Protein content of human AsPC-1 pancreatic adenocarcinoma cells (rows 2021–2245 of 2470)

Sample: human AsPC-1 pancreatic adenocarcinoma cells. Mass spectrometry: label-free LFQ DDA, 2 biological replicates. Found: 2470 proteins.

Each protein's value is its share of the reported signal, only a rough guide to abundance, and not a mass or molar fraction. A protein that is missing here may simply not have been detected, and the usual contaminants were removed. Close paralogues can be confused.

INPP5D (Phosphatidylinositol 3,4,5-trisphosphate 5-phosphatase 1) [Q92835]: 13 ppm; NOC2L (Nucleolar complex protein 2 homolog) [Q9Y3T9]: 13 ppm; TSNAX (Translin-associated protein X) [Q99598]: 13 ppm; LNPEP (Leucyl-cystinyl aminopeptidase) [Q9UIQ6]: 13 ppm; ADNP (Activity-dependent neuroprotector homeobox protein) [Q9H2P0]: 13 ppm; DCTN4 (Dynactin subunit 4) [Q9UJW0]: 13 ppm; ACSL4 (Long-chain-fatty-acid--CoA ligase 4) [O60488]: 13 ppm; NPC1 (NPC intracellular cholesterol transporter 1) [O15118]: 13 ppm; OVCA2 (Esterase OVCA2) [Q8WZ82]: 13 ppm; UNC45A (Protein unc-45 homolog A) [Q9H3U1]: 13 ppm; MIPEP (Mitochondrial intermediate peptidase) [Q99797]: 13 ppm; TRIR (Telomerase RNA component interacting RNase) [Q9BQ61]: 13 ppm; MRRF (Ribosome-recycling factor, mitochondrial) [Q96E11]: 13 ppm; ERLIN1 (Erlin-1) [O75477]: 13 ppm; RANBP3 (Ran-binding protein 3) [Q9H6Z4]: 13 ppm; TSG101 (Tumor susceptibility gene 101 protein) [Q99816]: 13 ppm; TOR1AIP2 (Torsin-1A-interacting protein 2) [Q8NFQ8]: 13 ppm; PURA (Transcriptional activator protein Pur-alpha) [Q00577]: 13 ppm; SRPRA (Signal recognition particle receptor subunit alpha) [P08240]: 13 ppm.
DIAPH2 (Protein diaphanous homolog 2) [O60879]: 13 ppm; HSPA14 (Heat shock 70 kDa protein 14) [Q0VDF9]: 13 ppm; AGL (Glycogen debranching enzyme) [P35573]: 13 ppm; NECAP2 (Adaptin ear-binding coat-associated protein 2) [Q9NVZ3]: 13 ppm; ZFPL1 (Zinc finger protein-like 1) [O95159]: 13 ppm; AP2S1 (AP-2 complex subunit sigma) [P53680]: 13 ppm; UBL4A (Ubiquitin-like protein 4A) [P11441]: 12 ppm; CWF19L1 (CWF19-like protein 1) [Q69YN2]: 12 ppm; DDX54 (ATP-dependent RNA helicase DDX54) [Q8TDD1]: 12 ppm; PPP1CC (Serine/threonine-protein phosphatase PP1-gamma catalytic subunit) [P36873]: 12 ppm; STX4 (Syntaxin-4) [Q12846]: 12 ppm; MRPL38 (Large ribosomal subunit protein mL38) [Q96DV4]: 12 ppm; BCKDHB (2-oxoisovalerate dehydrogenase subunit beta, mitochondrial) [P21953]: 12 ppm; CYB5A (Cytochrome b5) [P00167]: 12 ppm; PPM1A (Protein phosphatase 1A) [P35813]: 12 ppm; COA7 (Cytochrome c oxidase assembly factor 7) [Q96BR5]: 12 ppm; CCDC124 (Coiled-coil domain-containing protein 124) [Q96CT7]: 12 ppm; MRPS31 (Small ribosomal subunit protein mS31) [Q92665]: 12 ppm; NOP16 (Nucleolar protein 16) [Q9Y3C1]: 12 ppm.
TRMT6 (tRNA (adenine(58)-N(1))-methyltransferase non-catalytic subunit TRM6) [Q9UJA5]: 12 ppm; PIN4 (Peptidyl-prolyl cis-trans isomerase NIMA-interacting 4) [Q9Y237]: 12 ppm; KPNA6/KPNA5 (Importin subunit alpha-7) [O60684]: 12 ppm; ADAP1 (Arf-GAP with dual PH domain-containing protein 1) [O75689]: 12 ppm; ROCK1 (Rho-associated protein kinase 1) [Q13464]: 12 ppm; IDH3G (Isocitrate dehydrogenase [NAD] subunit gamma, mitochondrial) [P51553]: 12 ppm; RIC8A (Chaperone Ric-8A) [Q9NPQ8]: 12 ppm; TOP2A (DNA topoisomerase 2-alpha) [P11388]: 12 ppm; EMG1 (Ribosomal RNA small subunit methyltransferase NEP1) [Q92979]: 12 ppm; EMC2 (ER membrane protein complex subunit 2) [Q15006]: 12 ppm; TTC38 (Tetratricopeptide repeat protein 38) [Q5R3I4]: 12 ppm; RIN1 (Ras and Rab interactor 1) [Q13671]: 12 ppm; SHC1 (SHC-transforming protein 1) [P29353]: 12 ppm; PLSCR1 (Phospholipid scramblase 1) [O15162]: 12 ppm; OAT (Ornithine aminotransferase, mitochondrial) [P04181]: 12 ppm; RASA1 (Ras GTPase-activating protein 1) [P20936]: 12 ppm; PPFIA1 (Liprin-alpha-1) [Q13136]: 12 ppm; NAPG (Gamma-soluble NSF attachment protein) [Q99747]: 12 ppm; ELOVL1 (Very long chain fatty acid elongase 1) [Q9BW60]: 12 ppm.
DCAF13 (DDB1- and CUL4-associated factor 13) [Q9NV06]: 12 ppm; MRPL3 (Large ribosomal subunit protein uL3m) [P09001]: 12 ppm; MRPS25 (Small ribosomal subunit protein mS25) [P82663]: 12 ppm; NDRG3 (Protein NDRG3) [Q9UGV2]: 12 ppm; SPINT1 (Kunitz-type protease inhibitor 1) [O43278]: 12 ppm; ACSF2 (Medium-chain acyl-CoA ligase ACSF2, mitochondrial) [Q96CM8]: 12 ppm; PREP (Prolyl endopeptidase) [P48147]: 12 ppm; ARHGEF1 (Rho guanine nucleotide exchange factor 1) [Q92888]: 12 ppm; MMAB (Corrinoid adenosyltransferase MMAB) [Q96EY8]: 12 ppm; ERMP1 (Endoplasmic reticulum metallopeptidase 1) [Q7Z2K6]: 12 ppm; TCEAL4 (Transcription elongation factor A protein-like 4) [Q96EI5]: 12 ppm; FLOT2 (Flotillin-2) [Q14254]: 12 ppm; SLC39A14 (Metal cation symporter ZIP14) [Q15043]: 12 ppm; SACM1L (Phosphatidylinositol-3-phosphatase SAC1) [Q9NTJ5]: 12 ppm; NUB1 (NEDD8 ultimate buster 1) [Q9Y5A7]: 12 ppm; CUL5 (Cullin-5) [Q93034]: 12 ppm; AP3M1 (AP-3 complex subunit mu-1) [Q9Y2T2]: 11 ppm; RCL1 (RNA 3'-terminal phosphate cyclase-like protein) [Q9Y2P8]: 11 ppm; UFD1 (Ubiquitin recognition factor in ER-associated degradation protein 1) [Q92890]: 11 ppm.
WDR44 (WD repeat-containing protein 44) [Q5JSH3]: 11 ppm; ARHGAP12 (Rho GTPase-activating protein 12) [Q8IWW6]: 11 ppm; PIP4K2A (Phosphatidylinositol 5-phosphate 4-kinase type-2 alpha) [P48426]: 11 ppm; ACP2 (Lysosomal acid phosphatase) [P11117]: 11 ppm; GNPNAT1 (Glucosamine 6-phosphate N-acetyltransferase) [Q96EK6]: 11 ppm; XPOT (Exportin-T) [O43592]: 11 ppm; POLR1C (DNA-directed RNA polymerases I and III subunit RPAC1) [O15160]: 11 ppm; SLC38A2 (Sodium-coupled neutral amino acid symporter 2) [Q96QD8]: 11 ppm; MMGT1 (ER membrane protein complex subunit 5) [Q8N4V1]: 11 ppm; APOL2 (Apolipoprotein L2) [Q9BQE5]: 11 ppm; HRAS (GTPase HRas) [P01112]: 11 ppm; ILVBL (2-hydroxyacyl-CoA lyase 2) [A1L0T0]: 11 ppm; DNAJC13 (DnaJ homolog subfamily C member 13) [O75165]: 11 ppm; GFM1 (Elongation factor G, mitochondrial) [Q96RP9]: 11 ppm; H1-10 (Histone H1.10) [Q92522]: 11 ppm; FMO5 (Flavin-containing monooxygenase 5) [P49326]: 11 ppm; EXOC1 (Exocyst complex component 1) [Q9NV70]: 11 ppm; CHD1L (Chromodomain-helicase-DNA-binding protein 1-like) [Q86WJ1]: 11 ppm; OXSR1 (Serine/threonine-protein kinase OSR1) [O95747]: 11 ppm.
ABCF2 (ATP-binding cassette sub-family F member 2) [Q9UG63]: 11 ppm; MRPS17 (Small ribosomal subunit protein uS17m) [Q9Y2R5]: 11 ppm; AHCYL2 (Adenosylhomocysteinase 3) [Q96HN2]: 11 ppm; SGPL1 (Sphingosine-1-phosphate lyase 1) [O95470]: 11 ppm; GNG4 (Guanine nucleotide-binding protein G(I)/G(S)/G(O) subunit gamma-4) [P50150]: 11 ppm; ALOX5 (Polyunsaturated fatty acid 5-lipoxygenase) [P09917]: 11 ppm; HDAC2 (Histone deacetylase 2) [Q92769]: 11 ppm; PPID (Peptidyl-prolyl cis-trans isomerase D) [Q08752]: 11 ppm; ERBIN (Erbin) [Q96RT1]: 11 ppm; WDR4 (tRNA (guanine-N(7)-)-methyltransferase non-catalytic subunit WDR4) [P57081]: 11 ppm; ACSS2 (Acetyl-coenzyme A synthetase, cytoplasmic) [Q9NR19]: 11 ppm; TRIP13 (Pachytene checkpoint protein 2 homolog) [Q15645]: 11 ppm; MTARC2 (Mitochondrial amidoxime reducing component 2) [Q969Z3]: 11 ppm; MRPL48 (Large ribosomal subunit protein mL48) [Q96GC5]: 11 ppm; PELO (Protein pelota homolog) [Q9BRX2]: 11 ppm; ADISSP (Adipose-secreted signaling protein) [Q9GZN8]: 11 ppm; NDUFB4 (NADH dehydrogenase [ubiquinone] 1 beta subcomplex subunit 4) [O95168]: 11 ppm; UBE2H (Ubiquitin-conjugating enzyme E2 H) [P62256]: 11 ppm; NIBAN1 (Protein Niban 1) [Q9BZQ8]: 11 ppm.
ITCH (E3 ubiquitin-protein ligase Itchy homolog) [Q96J02]: 11 ppm; ARFGAP2 (ADP-ribosylation factor GTPase-activating protein 2) [Q8N6H7]: 11 ppm; WASH3P/WASH2P (Putative WAS protein family homolog 3) [C4AMC7]: 11 ppm; GOLPH3 (Golgi phosphoprotein 3) [Q9H4A6]: 11 ppm; QNG1 (Queuosine 5'-phosphate N-glycosylase/hydrolase) [Q5T6V5]: 10 ppm; GCAT (2-amino-3-ketobutyrate coenzyme A ligase, mitochondrial) [O75600]: 10 ppm; SEC11A (Signal peptidase complex catalytic subunit SEC11A) [P67812]: 10 ppm; ANO6 (Anoctamin-6) [Q4KMQ2]: 10 ppm; MPDU1 (Mannose-P-dolichol utilization defect 1 protein) [O75352]: 10 ppm; BRD4 (Bromodomain-containing protein 4) [O60885]: 10 ppm; DPM3 (Dolichol-phosphate mannosyltransferase subunit 3) [Q9P2X0]: 10 ppm; GHITM (Growth hormone-inducible transmembrane protein) [Q9H3K2]: 10 ppm; GNA11 (Guanine nucleotide-binding protein subunit alpha-11) [P29992]: 10 ppm; PPP2R5D (Serine/threonine-protein phosphatase 2A 56 kDa regulatory subunit delta isoform) [Q14738]: 10 ppm; OCLN (Occludin) [Q16625]: 10 ppm; HP1BP3 (Heterochromatin protein 1-binding protein 3) [Q5SSJ5]: 10 ppm; TRMT112 (Multifunctional methyltransferase subunit TRM112-like protein) [Q9UI30]: 10 ppm; PRRC2C (Protein PRRC2C) [Q9Y520]: 10 ppm; EIF2B3 (Translation initiation factor eIF2B subunit gamma) [Q9NR50]: 10 ppm.
PLEKHA6 (Pleckstrin homology domain-containing family A member 6) [Q9Y2H5]: 10 ppm; ABCF1 (ATP-binding cassette sub-family F member 1) [Q8NE71]: 10 ppm; CNOT9 (CCR4-NOT transcription complex subunit 9) [Q92600]: 10 ppm; PGM3 (Phosphoacetylglucosamine mutase) [O95394]: 10 ppm; WDR75 (WD repeat-containing protein 75) [Q8IWA0]: 10 ppm; NAE1 (NEDD8-activating enzyme E1 regulatory subunit) [Q13564]: 10 ppm; ZC3H11A (Zinc finger CCCH domain-containing protein 11A) [O75152]: 10 ppm; SDHAF2 (Succinate dehydrogenase assembly factor 2, mitochondrial) [Q9NX18]: 10 ppm; EXOSC6 (Exosome complex component MTR3) [Q5RKV6]: 10 ppm; NPNT (Nephronectin) [Q6UXI9]: 9.9 ppm; TYMP (Thymidine phosphorylase) [P19971]: 9.9 ppm; SRA1 (Steroid receptor RNA activator 1) [Q9HD15]: 9.9 ppm; NUMB (Protein numb homolog) [P49757]: 9.9 ppm; NFKB2 (Nuclear factor NF-kappa-B p100 subunit) [Q00653]: 9.9 ppm; NCOA5 (Nuclear receptor coactivator 5) [Q9HCD5]: 9.8 ppm; UBQLN4 (Ubiquilin-4) [Q9NRR5]: 9.8 ppm; NELFB (Negative elongation factor B) [Q8WX92]: 9.8 ppm; FAF1 (FAS-associated factor 1) [Q9UNN5]: 9.7 ppm; MRPL46 (Large ribosomal subunit protein mL46) [Q9H2W6]: 9.7 ppm.
MRPS2 (Small ribosomal subunit protein uS2m) [Q9Y399]: 9.7 ppm; SH3BGRL2 (SH3 domain-binding glutamic acid-rich-like protein 2) [Q9UJC5]: 9.6 ppm; SNX9 (Sorting nexin-9) [Q9Y5X1]: 9.6 ppm; NOSIP (Nitric oxide synthase-interacting protein) [Q9Y314]: 9.6 ppm; MTX1 (Metaxin-1) [Q13505]: 9.6 ppm; LUZP1 (Leucine zipper protein 1) [Q86V48]: 9.6 ppm; PAXX (Protein PAXX) [Q9BUH6]: 9.6 ppm; HAT1 (Histone acetyltransferase type B catalytic subunit) [O14929]: 9.5 ppm; ENOPH1 (Enolase-phosphatase E1) [Q9UHY7]: 9.5 ppm; MT-ATP8 (ATP synthase F(0) complex subunit 8) [P03928]: 9.4 ppm; GATAD2A (Transcriptional repressor p66-alpha) [Q86YP4]: 9.4 ppm; ATP6V0A1 (V-type proton ATPase 116 kDa subunit a 1) [Q93050]: 9.4 ppm; NDUFV3 (NADH dehydrogenase [ubiquinone] flavoprotein 3, mitochondrial) [P56181]: 9.4 ppm; NUP54 (Nucleoporin p54) [Q7Z3B4]: 9.3 ppm; RRAGC/RRAGD (Ras-related GTP-binding protein C) [Q9HB90]: 9.3 ppm; LMAN2L (VIP36-like protein) [Q9H0V9]: 9.3 ppm; CHMP4A [E9PSI1]: 9.3 ppm; UBAP2 (Ubiquitin-associated protein 2) [Q5T6F2]: 9.3 ppm; AMDHD2 (N-acetylglucosamine-6-phosphate deacetylase) [Q9Y303]: 9.3 ppm.
TSR1 (Pre-rRNA-processing protein TSR1 homolog) [Q2NL82]: 9.3 ppm; KDM3B (Lysine-specific demethylase 3B) [Q7LBC6]: 9.3 ppm; THOC2 (THO complex subunit 2) [Q8NI27]: 9.3 ppm; PC (Pyruvate carboxylase, mitochondrial) [P11498]: 9.2 ppm; PSMF1 (Proteasome inhibitor PI31 subunit) [Q92530]: 9.2 ppm; MSRB2 (Methionine-R-sulfoxide reductase B2, mitochondrial) [Q9Y3D2]: 9.2 ppm; DUSP3 (Dual specificity protein phosphatase 3) [P51452]: 9.2 ppm; CDC42SE2 (CDC42 small effector protein 2) [Q9NRR3]: 9.2 ppm; NFKB1 (Nuclear factor NF-kappa-B p105 subunit) [P19838]: 9.1 ppm; PLPP2 (Phospholipid phosphatase 2) [O43688]: 9.1 ppm; GNL1 (Guanine nucleotide-binding protein-like 1) [P36915]: 9.1 ppm; ALDH6A1 (Methylmalonate-semialdehyde/malonate-semialdehyde dehydrogenase [acylating], mitochondrial) [Q02252]: 9.1 ppm; MRPL13 (Large ribosomal subunit protein uL13m) [Q9BYD1]: 9.1 ppm; ABLIM1 (Actin-binding LIM protein 1) [O14639]: 9.1 ppm; TRIP11 (Thyroid receptor-interacting protein 11) [Q15643]: 9 ppm; UTP18 (U3 small nucleolar RNA-associated protein 18 homolog) [Q9Y5J1]: 9 ppm; ZW10 (Centromere/kinetochore protein zw10 homolog) [O43264]: 9 ppm; MSRA (Mitochondrial peptide methionine sulfoxide reductase) [Q9UJ68]: 9 ppm; MRPL24 (Large ribosomal subunit protein uL24m) [Q96A35]: 9 ppm.
NIFK (MKI67 FHA domain-interacting nucleolar phosphoprotein) [Q9BYG3]: 9 ppm; PPIG (Peptidyl-prolyl cis-trans isomerase G) [Q13427]: 8.9 ppm; WDR3 (WD repeat-containing protein 3) [Q9UNX4]: 8.9 ppm; CBR4 (3-oxoacyl-[acyl-carrier-protein] reductase) [Q8N4T8]: 8.9 ppm; DNM1 (Dynamin-1) [Q05193]: 8.9 ppm; MRPL32 (Large ribosomal subunit protein bL32m) [Q9BYC8]: 8.9 ppm; NAA25 (N-alpha-acetyltransferase 25, NatB auxiliary subunit) [Q14CX7]: 8.7 ppm; PARD6B (Partitioning defective 6 homolog beta) [Q9BYG5]: 8.7 ppm; AGPAT5 (1-acyl-sn-glycerol-3-phosphate acyltransferase epsilon) [Q9NUQ2]: 8.7 ppm; ACADSB (Short/branched chain specific acyl-CoA dehydrogenase, mitochondrial) [P45954]: 8.7 ppm; ALG1 (Chitobiosyldiphosphodolichol beta-mannosyltransferase) [Q9BT22]: 8.7 ppm; ITGB5 (Integrin beta-5) [P18084]: 8.7 ppm; DLG1 (Disks large homolog 1) [Q12959]: 8.6 ppm; NAA10 (N-alpha-acetyltransferase 10) [P41227]: 8.6 ppm; GBP2 (Guanylate-binding protein 2) [P32456]: 8.6 ppm; DDC (Aromatic-L-amino-acid decarboxylase) [P20711]: 8.6 ppm; SIN3A (Paired amphipathic helix protein Sin3a) [Q96ST3]: 8.6 ppm; UROD (Uroporphyrinogen decarboxylase) [P06132]: 8.6 ppm; LAMTOR4 (Ragulator complex protein LAMTOR4) [Q0VGL1]: 8.6 ppm.
OAS1 (2'-5'-oligoadenylate synthase 1) [P00973]: 8.6 ppm; MTUS1 (Microtubule-associated tumor suppressor 1) [Q9ULD2]: 8.5 ppm; GAA (Lysosomal alpha-glucosidase) [P10253]: 8.5 ppm; CDCP1 (CUB domain-containing protein 1) [Q9H5V8]: 8.5 ppm; ARFGAP3 (ADP-ribosylation factor GTPase-activating protein 3) [Q9NP61]: 8.5 ppm; FIP1L1 (Pre-mRNA 3'-end-processing factor FIP1) [Q6UN15]: 8.5 ppm; PBXIP1 (Pre-B-cell leukemia transcription factor-interacting protein 1) [Q96AQ6]: 8.4 ppm; MFAP1 (Microfibrillar-associated protein 1) [P55081]: 8.4 ppm; LACTB (Serine beta-lactamase-like protein LACTB, mitochondrial) [P83111]: 8.4 ppm; SEH1L (Nucleoporin SEH1) [Q96EE3]: 8.4 ppm; CD2BP2 (CD2 antigen cytoplasmic tail-binding protein 2) [O95400]: 8.4 ppm; ERLEC1 (Endoplasmic reticulum lectin 1) [Q96DZ1]: 8.4 ppm; ATL2 (Atlastin-2) [Q8NHH9]: 8.4 ppm; NHSL3 (NHS-like protein 3) [Q9P206]: 8.4 ppm; KIF16B (Kinesin-like protein KIF16B) [Q96L93]: 8.3 ppm; CMC4 (Cx9C motif-containing protein 4) [P56277]: 8.3 ppm.